Interaction partners of PUB1 lacking its prion-like domain versus wild-type PUB1 in Saccharomyces cerevisiae

PUB1, a yeast mRNA-binding protein, carries a prion-like domain that lets the overexpressed protein form cytoplasmic droplets and inhibit growth. Versions without this domain do not form droplets and are not toxic. Here, proteins captured with an HA-tagged truncation lacking the domain are compared with those captured with HA-tagged wild-type PUB1, both overexpressed and pulled down on anti-HA beads.

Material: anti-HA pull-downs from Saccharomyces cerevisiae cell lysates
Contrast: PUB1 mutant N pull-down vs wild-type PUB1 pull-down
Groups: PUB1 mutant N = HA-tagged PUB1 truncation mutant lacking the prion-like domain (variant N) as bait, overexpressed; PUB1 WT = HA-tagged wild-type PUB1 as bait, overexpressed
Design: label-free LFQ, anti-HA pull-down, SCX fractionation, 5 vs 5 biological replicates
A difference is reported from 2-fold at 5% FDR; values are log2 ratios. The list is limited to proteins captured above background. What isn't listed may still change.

Of 3415 proteins compared, 58 were higher and 242 lower in “PUB1 mutant N” than in “PUB1 WT”.

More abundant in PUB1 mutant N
Hydroxymethylglutaryl-CoA synthase (ERG13) [P54839]; +2.9
Protein HMF1 (HMF1) [P40037]; +2.6
Co-chaperone protein SBA1 (SBA1) [P28707]; +2.4
NADPH-dependent aldose reductase GRE3 (GRE3) [P38715]; +2.3
Aminopeptidase Y (APE3) [P37302]; +2.2
Enolase 1 (ENO1) [P00924]; +2.2
Transposon Ty3-I Gag-Pol polyprotein (TY3B-I/TY3B-G/TY3A-I/…) [Q7LHG5]; +2.2
NADP-dependent 3-hydroxy acid dehydrogenase (YMR226C) [Q05016]; +2.2
Phosphoglycerate kinase (PGK1) [P00560]; +2.2
Threonine synthase (THR4) [P16120]; +2.1
Barrierpepsin (BAR1) [P12630]; +2.1
Probable family 17 glucosidase SCW4 (SCW4) [P53334]; +1.9
Peptidyl-prolyl cis-trans isomerase (CPR1) [P14832]; +1.8
Glutaredoxin-1 (GRX1) [P25373]; +1.8
Adenosylhomocysteinase (SAH1) [P39954]; +1.8
Aminopeptidase 2, mitochondrial (APE2) [P32454]; +1.8
6,7-dimethyl-8-ribityllumazine synthase (RIB4) [P50861]; +1.8
Damage-control phosphatase YMR027W (YMR027W) [Q04371]; +1.8
Inorganic pyrophosphatase (IPP1) [P00817]; +1.8
BNI1-related protein 1 (BNR1) [P40450]; +1.8
Adenosine 5'-monophosphoramidase HNT1 (HNT1) [Q04344]; +1.7
ATP-dependent DNA helicase RRM3 (RRM3) [P38766]; +1.7
Broad-specificity phosphatase YOR283W (YOR283W) [Q12040]; +1.7
Glutamine-dependent NAD(+) synthetase (QNS1) [P38795]; +1.7
Aspartate aminotransferase, cytoplasmic (AAT2) [P23542]; +1.6
Transaldolase (TAL1) [P15019]; +1.6
Phosphoribosylformylglycinamidine synthase (ADE6) [P38972]; +1.6
Peptide methionine sulfoxide reductase 2 (MXR2) [P25566]; +1.6
Uncharacterized protein YNL134C (YNL134C) [P53912]; +1.5
Glucose-6-phosphate isomerase (PGI1) [P12709]; +1.5
GrpE protein homolog, mitochondrial (MGE1) [P38523]; +1.5
VPS4-associated protein 1 (VFA1) [P40080]; +1.5
Inosine triphosphate pyrophosphatase (HAM1) [P47119]; +1.5
NADPH-dependent alpha-keto amide reductase (YDL124W) [Q07551]; +1.5
Sterol O-acyltransferase 1 (ARE1) [P25628]; +1.5
Enolase 2 (ENO2) [P00925]; +1.5
Nascent polypeptide-associated complex subunit beta-1 (EGD1) [Q02642]; +1.4
Hsp90 co-chaperone HCH1 (HCH1) [P53834]; +1.4
Probable electron transfer flavoprotein subunit alpha, mitochondrial (AIM45) [Q12480]; +1.4
Phosphoglycerate mutase 1 (GPM1) [P00950]; +1.4
Transcriptional activator POG1 (POG1) [P40473]; +1.3
Homoserine kinase (THR1) [P17423]; +1.3
Probable circularly permuted 1,3-beta-glucanase TOS1 (TOS1) [P38288]; +1.3
F-actin-capping protein subunit beta (CAP2) [P13517]; +1.3
Cytochrome c peroxidase, mitochondrial (CCP1) [P00431]; +1.3
Guanylate kinase (GUK1) [P15454]; +1.3
Phosphoribosylaminoimidazole-succinocarboxamide synthase (ADE1) [P27616]; +1.3
Potassium-activated aldehyde dehydrogenase, mitochondrial (ALD4) [P46367]; +1.3
Multifunctional methyltransferase subunit TRM112 (TRM112) [P53738]; +1.3
Glutathione-specific gamma-glutamylcyclotransferase (GCG1) [P32656]; +1.2
Protein PET10 (PET10) [P36139]; +1.2
Probable 2-methylcitrate dehydratase (PDH1) [Q12428]; +1.2
Cystathionine gamma-lyase (CYS3) [P31373]; +1.1
Glucokinase-1 (GLK1) [P17709]; +1.1
Ribulose-phosphate 3-epimerase (RPE1) [P46969]; +1.1
Malate dehydrogenase, mitochondrial (MDH1) [P17505]; +1.1
Serine--tRNA ligase, cytoplasmic (SES1) [P07284]; +1.1
Peroxisomal 2,4-dienoyl-CoA reductase SPS19 [(3E)-enoyl-CoA-producing] (SPS19) [P32573]; +1.0

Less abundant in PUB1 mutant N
Small ribosomal subunit protein mS35 (RSM24) [Q03976]; -5.7
Protein BTN2 (BTN2) [P53286]; -4.4
Small ribosomal subunit protein uS7m (RSM7) [P47150]; -4.3
Splicing factor MUD2 (MUD2) [P36084]; -4.1
Small ribosomal subunit protein uS17m (MRPS17) [Q03246]; -4.1
Transketolase 2 (TKL2) [P33315]; -4.0
tRNA(His) guanylyltransferase (THG1) [P53215]; -4.0
Small ribosomal subunit protein uS10m (RSM10) [Q03201]; -3.9
Uncharacterized TLC domain-containing protein YPR114W (YPR114W) [Q06107]; -3.9
Branchpoint-bridging protein (MSL5) [Q12186]; -3.8
Small ribosomal subunit protein mS23 (RSM25) [P40496]; -3.7
ER-derived vesicles protein ERV29 (ERV29) [P53337]; -3.7
DNA repair and recombination protein RAD52 (RAD52) [P06778]; -3.6
Small ribosomal subunit protein bS18m (RSM18) [P40033]; -3.6
ATP-dependent RNA helicase DBP1 (DBP1) [P24784]; -3.5
Small ribosomal subunit protein uS9m (MRPS9) [P38120]; -3.5
Small ribosomal subunit protein mS45 (MRPS35) [P53292]; -3.5
Chromatin modification-related protein EAF1 (EAF1) [Q06337]; -3.5
Large ribosomal subunit protein mL49 (IMG2) [P25642]; -3.4
Large ribosomal subunit protein mL61 (MRP49) [P32388]; -3.4
Small ribosomal subunit protein mS42 (RSM26) [P47141]; -3.4
Ribosome assembly protein RSM22, mitochondrial (RSM22) [P36056]; -3.4
Ubiquitin ligase-binding protein BUL1 (BUL1) [P48524]; -3.3
Large ribosomal subunit protein uL2m (RML2) [P32611]; -3.2
Serine/threonine-protein kinase BUR1 (SGV1) [P23293]; -3.2
Phosphatidylinositol 4,5-bisphosphate-binding protein SLM2 (SLM2) [P53955]; -3.2
RNA-binding protein SGN1 (SGN1) [P40561]; -3.2
Small ribosomal subunit protein uS4m (NAM9) [P27929]; -3.2
Small ribosomal subunit protein bS1m (MRP51) [Q02950]; -3.1
Large ribosomal subunit protein mL43 (MRPL51) [Q06090]; -3.1
Tyrosine-protein phosphatase CDC14 (CDC14) [Q00684]; -3.1
Large ribosomal subunit protein mL40 (MRPL28) [P36527]; -3.1
ATP synthase subunit J, mitochondrial (ATP18) [P81450]; -3.1
Nitrogen regulatory protein GLN3 (GLN3) [P18494]; -3.1
Small ribosomal subunit protein uS5m (MRPS5) [P33759]; -3.1
Large ribosomal subunit protein mL57 (MRPL15) [P36523]; -3.1
Serine/threonine-protein kinase HRK1 (HRK1) [Q08732]; -3.0
Large ribosomal subunit protein uL1m (MRPL1) [Q04599]; -3.0
Transcriptional activator HAA1 (HAA1) [Q12753]; -3.0
Transcriptional activator/repressor MOT3 (MOT3) [P54785]; -2.9
Phosphatidylserine decarboxylase proenzyme 2 (PSD2) [P53037]; -2.9
Histone acetyltransferase ESA1 (ESA1) [Q08649]; -2.8
Choline-phosphate cytidylyltransferase (PCT1) [P13259]; -2.8
Large ribosomal subunit protein mL44 (MRPL3) [P36516]; -2.8
Small ribosomal subunit protein mS43 (MRP1) [P10662]; -2.8
Large ribosomal subunit protein bL33m (MRPL39) [P36533]; -2.8
Large ribosomal subunit protein mL46 (MRPL17) [P36528]; -2.7
Peroxisomal acyl-coenzyme A thioester hydrolase 1 (TES1) [P41903]; -2.7
Target of rapamycin complex 1 subunit TCO89 (TCO89) [Q08921]; -2.7
Large ribosomal subunit protein uL23m (MRP20) [P32387]; -2.7
HDA1 complex subunit 2 (HDA2) [Q06629]; -2.7
Protein SLF1 (SLF1) [Q12034]; -2.7
Non-histone chromosomal protein 6B (NHP6B) [P11633]; -2.6
ATP-dependent RNA helicase MRH4, mitochondrial (MRH4) [P53166]; -2.6
Small ribosomal subunit protein mS26 (PET123) [P17558]; -2.6
Putative mitochondrial translation system component PET127 (PET127) [P32606]; -2.6
Morphogenesis-related protein MSB1 (MSB1) [P21339]; -2.6
J domain-containing protein APJ1 (APJ1) [P53940]; -2.5
Protein NAM8 (NAM8) [Q00539]; -2.5
Vacuolar protein sorting-associated protein 64 (VPS64) [Q03944]; -2.5
Coenzyme A biosynthesis protein 3 (CAB3) [P36076]; -2.4
Large ribosomal subunit protein uL22m (MRPL22) [P53881]; -2.4
Small ribosomal subunit protein mS29 (RSM23) [Q01163]; -2.4
Mitochondrial metalloendopeptidase OMA1 (OMA1) [P36163]; -2.4
Superkiller protein 7 (SKI7) [Q08491]; -2.4
Kinetochore protein NDC80 (NDC80) [P40460]; -2.3
Histone transcription regulator 3 (HIR3) [P47171]; -2.3
Methylenetetrahydrofolate dehydrogenase [NAD(+)] (MTD1) [Q02046]; -2.3
Homeostatic regulator of DAG (CRM2) [Q12275]; -2.3
Low affinity vacuolar monovalent cation/H(+) antiporter (VNX1) [P42839]; -2.3
Serine/threonine-protein kinase ISR1 (ISR1) [Q06098]; -2.3
Iron-sulfur cluster biogenesis chaperone, mitochondrial (SSQ1) [Q05931]; -2.3
Kinesin-like protein KIP2 (KIP2) [P28743]; -2.3
Transcription factor AZF1 (AZF1) [P41696]; -2.3
Pre-mRNA-splicing factor ATP-dependent RNA helicase-like protein PRP2 (PRP2) [P20095]; -2.3
Small ribosomal subunit protein uS3m (VAR1) [P02381]; -2.3
Large ribosomal subunit protein bL31m (MRPL36) [P36531]; -2.3
Small ribosomal subunit protein uS2m (MRP4) [P32902]; -2.2
Succinate/fumarate mitochondrial transporter (SFC1) [P33303]; -2.2
Large ribosomal subunit protein bL28m (MRPL24) [P36525]; -2.2
Small ribosomal subunit protein uS15m (MRPS28) [P21771]; -2.2
LETM1 domain-containing protein YLH47, mitochondrial (YLH47) [Q06493]; -2.2
RHO1 GDP-GTP exchange protein 2 (ROM2) [P51862]; -2.2
Putative ATP-dependent RNA helicase ECM32 (ECM32) [P32644]; -2.2
Large ribosomal subunit protein mL41 (MRPL27) [P36526]; -2.2
Heat shock protein SSA4 (SSA4) [P22202]; -2.2
CTD kinase subunit gamma (CTK3) [P46963]; -2.1
Large ribosomal subunit protein uL15m (MRPL10) [P36520]; -2.1
Chromatin structure-remodeling complex subunit RSC4 (RSC4) [Q02206]; -2.1
Ergosterol biosynthetic protein 28 (ERG28) [P40030]; -2.1
Serine/threonine-protein kinase PKH3 (PKH3) [Q03306]; -2.0
Protein PCF11 (PCF11) [P39081]; -2.0
Putative ATP-dependent RNA helicase YLR419W (YLR419W) [Q06698]; -2.0
Protein SCM4 (SCM4) [P32564]; -2.0
Large ribosomal subunit protein mL60 (MRPL31) [P14063]; -2.0
Large ribosomal subunit protein uL4m (YML6) [P51998]; -2.0
Uncharacterized protein YEL043W (YEL043W) [P32618]; -2.0
Protein NSG2 (NSG2) [P53898]; -2.0
Large ribosomal subunit protein mL58 (MRPL20) [P22354]; -2.0
General transcription and DNA repair factor IIH subunit TFB4 (TFB4) [Q12004]; -2.0
ATP-dependent RNA helicase SUV3, mitochondrial (SUV3) [P32580]; -1.9
Large ribosomal subunit protein bL27m (MRP7) [P12687]; -1.9
5'-3' exoribonuclease 2 (RAT1) [Q02792]; -1.9
DOCK-like protein 1 (DCK1) [Q06409]; -1.9
Uncharacterized protein YML119W (YML119W) [Q03208]; -1.9
Uncharacterized RNA-binding protein YGR250C (YGR250C) [P53316]; -1.9
Heat shock protein 26 (HSP26) [P15992]; -1.9
Serine/arginine (SR)-type shuttling mRNA binding protein GBP2 (GBP2) [P25555]; -1.9
La protein homolog (LHP1) [P33399]; -1.9
Probable phospholipase YOR022C, mitochondrial (YOR022C) [Q12204]; -1.9
Uncharacterized protein JIP4 (JIP4) [Q03361]; -1.9
Large ribosomal subunit protein uL29m (MRPL4) [P36517]; -1.9
Protein AIR2 (AIR2) [Q12476]; -1.8
Transcription initiation factor TFIID subunit 11 (TAF11) [Q04226]; -1.8
Nuclear polyadenylated RNA-binding protein NAB2 (NAB2) [P32505]; -1.8
Protein ROD1 (ROD1) [Q02805]; -1.8
Sphingoid long chain base kinase 5 (LCB5) [Q06147]; -1.8
Cargo-transport protein YPP1 (YPP1) [P46951]; -1.8
Ribosome biogenesis protein YTM1 (YTM1) [Q12024]; -1.8
Long-chain-fatty-acid--CoA ligase 3 (FAA3) [P39002]; -1.8
Protein MSS51, mitochondrial (MSS51) [P32335]; -1.8
SAGA complex subunit HFI1 (HFI1) [Q12060]; -1.8
General transcription and DNA repair factor IIH helicase/translocase subunit XPB/SSL2 (SSL2) [Q00578]; -1.8
Casein kinase I homolog HRR25 (HRR25) [P29295]; -1.8
High temperature lethal protein 1 (HTL1) [Q9URQ5]; -1.8
Vacuolar lysine transporter YPQ1 (YPQ1) [Q12010]; -1.8
Vesicle-associated membrane protein-associated protein SCS22 (SCS22) [Q6Q595]; -1.7
ATPase synthesis protein 25, mitochondrial (ATP25) [Q03153]; -1.7
Splicing factor YJU2 (YJU2) [P28320]; -1.7
Large ribosomal subunit protein uL5m (MRPL7) [P36519]; -1.7
Uncharacterized protein YLR149C (YLR149C) [Q99296]; -1.7
Sterol O-acyltransferase 2 (ARE2) [P53629]; -1.7
Uncharacterized SVF1-like protein YLR225C (YLR225C) [Q05948]; -1.7
KH domain-containing protein YLL032C (YLL032C) [Q07834]; -1.6
DNA repair and recombination protein RDH54 (RDH54) [P38086]; -1.6
Protein EAP1 (EAP1) [P36041]; -1.6
Large ribosomal subunit protein uL24m (MRPL40) [P36534]; -1.6
Membrane-anchored lipid-binding protein LAM6 (LAM6) [Q08001]; -1.6
Small ribosomal subunit protein uS11m (MRPS18) [P42847]; -1.6
E3 ubiquitin-protein ligase RMD5 (RMD5) [Q12508]; -1.6
Altered inheritance rate of mitochondria protein 25 (AIM25) [P47140]; -1.6
Methyltransferase OMS1, mitochondrial (OMS1) [Q06668]; -1.6
Chromosome instability protein 1 (CIN1) [P40987]; -1.6
RNA-binding protein VTS1 (VTS1) [Q08831]; -1.6
Protein DSF2 (DSF2) [P38213]; -1.6
Large ribosomal subunit protein mL50 (MRPL13) [Q02204]; -1.6
E3 ubiquitin-protein ligase HUL5 (HUL5) [P53119]; -1.6
Serine/threonine-protein kinase ATG1 (ATG1) [P53104]; -1.6
Enhancer of polycomb-like protein 1 (EPL1) [P43572]; -1.6
Autophagy-related protein 21 (ATG21) [Q02887]; -1.6
H/ACA ribonucleoprotein complex subunit NOP10 (NOP10) [Q6Q547]; -1.6
Large ribosomal subunit protein uL3m (MRPL9) [P31334]; -1.6
Small nuclear ribonucleoprotein Sm D2 (SMD2) [Q06217]; -1.5
Autophagy-related protein 3 (ATG3) [P40344]; -1.5
Large ribosomal subunit protein bL19m (IMG1) [P25626]; -1.5
F-actin capping regulator BSP1 (BSP1) [Q06604]; -1.5
Protein VHS2 (VHS2) [P40463]; -1.5
General transcription and DNA repair factor IIH subunit SSL1 (SSL1) [Q04673]; -1.5
Large ribosomal subunit protein mL59 (MRPL25) [P23369]; -1.5
Cytochrome B pre-mRNA-processing protein 2 (CBP2) [P03874]; -1.5
Serine/threonine-protein kinase PKH2 (PKH2) [Q12236]; -1.5
Pre-mRNA-splicing factor RSE1 (RSE1) [Q04693]; -1.5
Triacylglycerol lipase 4 (TGL4) [P36165]; -1.5
ATP synthase subunit epsilon, mitochondrial (ATP15) [P21306]; -1.5
U1 small nuclear ribonucleoprotein component SNU71 (SNU71) [P53207]; -1.5
Large ribosomal subunit protein uL13m (MRPL23) [Q12487]; -1.5
Inner membrane assembly complex subunit 17 (INA17) [Q02888]; -1.4
Tyrosine-protein phosphatase 2 (PTP2) [P29461]; -1.4
SWI/SNF chromatin-remodeling complex subunit SNF5 (SNF5) [P18480]; -1.4
U1 small nuclear ribonucleoprotein 70 kDa homolog (SNP1) [Q00916]; -1.4
Regulatory protein SIR3 (SIR3) [P06701]; -1.4
PHO85 cyclin-7 (PCL7) [P40186]; -1.4
Small nuclear ribonucleoprotein Sm D1 (SMD1) [Q02260]; -1.4
Flippase kinase 1 (FPK1) [P53739]; -1.4
RQC trigger complex subunit RQT4 (RQT4) [P36119]; -1.4
Mitochondrial carnitine carrier (CRC1) [Q12289]; -1.4
Transcription factor MBP1 (MBP1) [P39678]; -1.4
Protein HLJ1 (HLJ1) [P48353]; -1.4
Heterogeneous nuclear rnp K-like protein 2 (HEK2) [P38199]; -1.4
Serine/arginine (SR)-type shuttling mRNA binding protein HRB1 (HRB1) [P38922]; -1.4
rRNA methyltransferase 1, mitochondrial (MRM1) [P25270]; -1.4
Mitochondrial phosphate carrier protein 2 (PIC2) [P40035]; -1.3
Mitochondrial import inner membrane translocase subunit TIM16 (PAM16) [P42949]; -1.3
Protein MLP2 (MLP2) [P40457]; -1.3
Activator of SKN7 protein 10 (ASK10) [P48361]; -1.3
Serine/threonine-protein kinase PTK2/STK2 (PTK2) [P47116]; -1.3
U1 small nuclear ribonucleoprotein C (YHC1) [Q05900]; -1.3
Pre-mRNA-splicing factor ATP-dependent RNA helicase PRP22 (PRP22) [P24384]; -1.3
Dolichyl-diphosphooligosaccharide--protein glycosyltransferase subunit 3 (OST3) [P48439]; -1.3
Triacylglycerol lipase 3 (TGL3) [P40308]; -1.3
mRNA cap guanine-N(7) methyltransferase (ABD1) [P32783]; -1.3
Protein SIP5 (SIP5) [P40210]; -1.3
IME2-dependent-signaling protein (IDS2) [P46958]; -1.3
Pre-mRNA-processing factor 39 (PRP39) [P39682]; -1.3
Eukaryotic initiation factor 4F subunit p130 (TIF4632) [P39936]; -1.3
FKBP12-associated protein 1 (FAP1) [P53971]; -1.3
WD repeat-containing protein YMR102C (YMR102C) [Q03177]; -1.3
Vacuolar zinc transporter COT1 (COT1) [P32798]; -1.3
Membrane-anchored lipid-binding protein YSP2 (YSP2) [Q06681]; -1.3
MICOS subunit MIC26 (MIC26) [P50087]; -1.2
Mitochondrial inner membrane protein OXA1 (OXA1) [P39952]; -1.2
GDP-Man:Man(3)GlcNAc(2)-PP-Dol alpha-1,2-mannosyltransferase (ALG11) [P53954]; -1.2
Arrestin-related trafficking adapter 6 (ALY1) [P36117]; -1.2
Glutamine sensor PIB2 (PIB2) [P53191]; -1.2
Mitofusin FZO1 (FZO1) [P38297]; -1.2
Protein SCO1, mitochondrial (SCO1) [P23833]; -1.2
Serine/threonine-protein kinase YPK2/YKR2 (YPK2) [P18961]; -1.2
Type 2A phosphatase activator TIP41 (TIP41) [Q12199]; -1.2
Halotolerance protein 9 (HAL9) [Q12180]; -1.2
Pre-mRNA-splicing factor 8 (PRP8) [P33334]; -1.2
RQC trigger complex helicase SLH1 (SLH1) [P53327]; -1.2
Transcriptional regulatory protein GAT1 (GAT1) [P43574]; -1.2
DnaJ homolog 1, mitochondrial (MDJ1) [P35191]; -1.2
Protein HSH49 (HSH49) [Q99181]; -1.2
Probable thioesterase YBR096W (YBR096W) [P38256]; -1.2
Origin recognition complex subunit 1 (ORC1) [P54784]; -1.2
Protein LUC7 (LUC7) [Q07508]; -1.2
ER membrane protein complex subunit 4 (EMC4) [P53073]; -1.2
ATP-dependent RNA helicase MSS116, mitochondrial (MSS116) [P15424]; -1.2
Ribonuclease 3 (RNT1) [Q02555]; -1.1
Acyl carrier protein, mitochondrial (ACP1) [P32463]; -1.1
Pre-mRNA-splicing factor SNU114 (SNU114) [P36048]; -1.1
Ribosome-releasing factor 2, mitochondrial (MEF2) [P39677]; -1.1
Protein SOV1, mitochondrial (SOV1) [Q04748]; -1.1
Probable serine/threonine-protein kinase RTK1 (RTK1) [Q12100]; -1.1
High mobility group protein 1 (HMO1) [Q03973]; -1.1
Endoribonuclease YSH1 (YSH1) [Q06224]; -1.1
Mitochondrial import inner membrane translocase subunit TIM9 (TIM9) [O74700]; -1.1
MIOREX complex component 9 (MRX9) [Q07349]; -1.1
Large ribosomal subunit protein uL30m (MRPL33) [P20084]; -1.1
MIOREX complex component 1 (MRX1) [P40050]; -1.1
Increased recombination centers protein 21 (IRC21) [Q04772]; -1.1
mRNA export factor MEX67 (MEX67) [Q99257]; -1.1
Exocyst complex component SEC5 (SEC5) [P89102]; -1.1
NGG1-interacting factor 3 (NIF3) [P53081]; -1.0
Nuclear polyadenylated RNA-binding protein 3 (NAB3) [P38996]; -1.0
Large ribosomal subunit protein mL67 (MHR1) [Q06630]; -1.0
U2 snRNP component HSH155 (HSH155) [P49955]; -1.0
Serine/threonine-protein kinase KSP1 (KSP1) [P38691]; -1.0
SVP1-like protein 2 (HSV2) [P50079]; -1.0
Zinc-regulated transporter 3 (ZRT3) [P34240]; -1.0

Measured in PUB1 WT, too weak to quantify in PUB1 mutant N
N-acetylglucosaminyl-phosphatidylinositol de-N-acetylase (GPI12) [P23797]; 4/5 replicates

Proteins lower with the truncated bait include many mitochondrial small ribosomal subunit proteins, the splicing factors MUD2 and MSL5, SGN1 and BTN2, suggesting these associations depend on the prion-like domain. Proteins higher with the truncation are mostly abundant metabolic enzymes such as enolase, phosphoglycerate kinase and HMG-CoA synthase. Because the wild-type bait co-purified somewhat more material overall, these may be common background binders that rise after normalization, not new partners.